Polar metabolites in human SUM159PT breast cancer cells treated with the FASN inhibitor GSK2194069 (negative-ion targeted LC-MS)

SUM159PT is a triple-negative breast cancer cell line. Here the cells were cultured in RPMI-1640 with dialyzed serum and treated for 24 h with 1 µM GSK2194069, an inhibitor of fatty acid synthase (FASN), which makes palmitate from acetyl-CoA and malonyl-CoA. Cold 80% methanol extracts were analysed by targeted HILIC-MS/MS in negative ion mode.

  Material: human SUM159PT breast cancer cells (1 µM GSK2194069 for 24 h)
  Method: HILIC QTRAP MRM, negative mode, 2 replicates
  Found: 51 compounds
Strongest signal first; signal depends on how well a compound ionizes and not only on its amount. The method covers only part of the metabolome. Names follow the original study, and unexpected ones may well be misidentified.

1. Taurine
2. Glutamic acid
3. Glycerol 2-phosphate
4. Citric acid
5. Malic acid
6. NAD+
7. Alanine
8. Arginine
9. Aspartic acid
10. Citraconic acid
11. Palmitic acid
12. Sorbitol
13. Asparagine
14. Lactic acid
15. NADH
16. 2-Oxoglutaric acid
17. Phenylalanine
18. Pyroglutamic acid
19. Fumaric acid
20. Glucose 6-phosphate
21. FAD
22. Glucose
23. myo-Inositol
24. Fructose 1,6-bisphosphate
25. Acetyl-CoA
26. Mannose
27. Xanthosine
28. Malonyl-CoA
29. GSSG
30. Coenzyme A
31. Xanthine
32. Palmitoleic acid
33. NADPH
34. Pyruvic acid
35. Ascorbic acid
36. Stearic acid
37. Cystine
38. Uric acid
39. Myristic acid
40. O-Phosphoserine
41. Phosphoserine
42. Uridine
43. Citrulline
44. Folic acid
45. Oleoyl-CoA
46. Formyl-CoA
47. HMG-CoA
48. Octanoyl-CoA
49. Propionyl-CoA
50. Succinyl-CoA
51. Myristoyl-CoA

Taurine and glutamate give the strongest signals, and glycerol 2-phosphate ranks unusually high in this line. Citrate and malate follow as the main TCA-cycle acids. Signal per compound depends on its ionization, so the ordering is approximate.